== PE P-18:1_20:5 ==

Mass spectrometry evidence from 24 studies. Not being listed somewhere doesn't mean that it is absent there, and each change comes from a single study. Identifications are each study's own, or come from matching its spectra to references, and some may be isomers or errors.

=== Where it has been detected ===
- blood plasma (Homo sapiens) | 3 studies
- blood plasma (Mus musculus) | 3 studies
- right ventricle (Ovis aries) | 2 studies
- 17CM98 cells (Canis lupus familiaris) | 1 study
- Abram cells (Canis lupus familiaris) | 1 study
- Angus cells (Canis lupus familiaris) | 1 study
- Bliley cells (Canis lupus familiaris) | 1 study
- C2 cells (Canis lupus familiaris) | 1 study
- CML10C2 cells (Canis lupus familiaris) | 1 study
- CML6M cells (Canis lupus familiaris) | 1 study
- CMT12 cells (Canis lupus familiaris) | 1 study
- CMT27 cells (Canis lupus familiaris) | 1 study
- CTAC cells (Canis lupus familiaris) | 1 study
- Cindy-HSA cells (Canis lupus familiaris) | 1 study
- D17 cells (Canis lupus familiaris) | 1 study
- DH82 cells (Canis lupus familiaris) | 1 study
- Den-HSA cells (Canis lupus familiaris) | 1 study
- Gracie cells (Canis lupus familiaris) | 1 study
- HMPOS cells (Canis lupus familiaris) | 1 study
- Jones cells (Canis lupus familiaris) | 1 study
- Kinsey cells (Canis lupus familiaris) | 1 study
- McKinley cells (Canis lupus familiaris) | 1 study
- Moresco cells (Canis lupus familiaris) | 1 study
- Nike cells (Canis lupus familiaris) | 1 study
- OS24 cells (Canis lupus familiaris) | 1 study
- OSA8 cells (Canis lupus familiaris) | 1 study
- PARKS cells (Canis lupus familiaris) | 1 study
- SB cells (Canis lupus familiaris) | 1 study
- STSA-1 cells (Canis lupus familiaris) | 1 study
- Tyler1 cells (Canis lupus familiaris) | 1 study
- Tyler2 cells (Canis lupus familiaris) | 1 study
- Yamane cells (Canis lupus familiaris) | 1 study
- skeletal muscle (Danio rerio) | 1 study
- subcutaneous adipose tissue (Homo sapiens) | 1 study
- visceral adipose tissue (Homo sapiens) | 1 study
- superior frontal grey matter (Homo sapiens) | 1 study
- superior frontal white matter (Homo sapiens) | 1 study
- superior parietal grey matter (Homo sapiens) | 1 study
- superior parietal white matter (Homo sapiens) | 1 study
- HCT116 spheroids (Homo sapiens) | 1 study
- HT-29 spheroids (Homo sapiens) | 1 study
- U2OS cells (Homo sapiens) | 1 study
- MCF-7 cells (Homo sapiens) | 1 study
- T-47D cells (Homo sapiens) | 1 study
- A549 cells (Homo sapiens) | 1 study
- HT-1080 cells (Homo sapiens) | 1 study
- C2C12 cells (Mus musculus) | 1 study
- adrenal gland (Mus musculus) | 1 study
- brain (Mus musculus) | 1 study
- brown adipose tissue (Mus musculus) | 1 study
- ear skin (Mus musculus) | 1 study
- eye (Mus musculus) | 1 study
- kidney (Mus musculus) | 1 study
- heart (Mus musculus) | 1 study
- bone marrow-derived macrophages (Mus musculus) | 1 study
- embryonic fibroblasts (Mus musculus) | 1 study
- heart ventricle (Mus musculus) | 1 study
- spleen (Myotis lucifugus) | 1 study
- spleen (Myotis lucifugus with Pseudogymnoascus destructans) | 1 study
- white adipose tissue (Myotis lucifugus) | 1 study

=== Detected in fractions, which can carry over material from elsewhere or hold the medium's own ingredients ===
- skeletal muscle, mitochondria (Homo sapiens) | 1 study
- kidney cortex, mitochondria (Rattus norvegicus) | 1 study

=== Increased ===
- TLR7 ligand (24 h) vs untreated, in bone marrow-derived macrophages differentiated in culture from C57BL/6J mice: 1.6× (n=4)
- TLR9 ligand (24 h) vs untreated, in bone marrow-derived macrophages differentiated in culture from C57BL/6J mice: 1.7× (n=4)
- TLR2 ligand (48 h) vs untreated, in bone marrow-derived macrophages differentiated in culture from C57BL/6J mice: 1.9× (n=4)
- TLR7 ligand (48 h) vs untreated, in bone marrow-derived macrophages differentiated in culture from C57BL/6J mice: 2.9× (n=4)
- TLR9 ligand (48 h) vs untreated, in bone marrow-derived macrophages differentiated in culture from C57BL/6J mice: 2.4× (n=4)
- Fads2 knockout vs wild type, in brain of 8-10 week old male C57BL/6J mice: 2× (n=3)
- Fads2 knockout vs wild type, in brown adipose tissue of 8-10 week old male C57BL/6J mice: 1.7× (n=3)
- giredestrant (7 days) vs DMSO, in human MCF-7 breast cancer cells: 2× (n=4)
- giredestrant (14 days) vs DMSO, in human MCF-7 breast cancer cells: 2× (n=4)
- giredestrant (1 nM, 7 days) vs DMSO, in human MCF-7 breast cancer cells: 3.5× (n=4)
- palbociclib (200 nM, 7 days) vs DMSO, in human MCF-7 breast cancer cells: 1.8× (n=4)
- giredestrant plus palbociclib (7 days) vs DMSO, in human MCF-7 breast cancer cells: 4.4× (n=4)
- giredestrant (1 nM, 7 days) vs DMSO, in human T-47D breast cancer cells: 1.7× (n=4)
- palbociclib (200 nM, 7 days) vs DMSO, in human T-47D breast cancer cells: 1.9× (n=4)
- giredestrant plus palbociclib (7 days) vs DMSO, in human T-47D breast cancer cells: 3.1× (n=4)

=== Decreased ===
- TLR3 ligand (48 h) vs untreated, in bone marrow-derived macrophages differentiated in culture from C57BL/6J mice: 1.6× (n=4)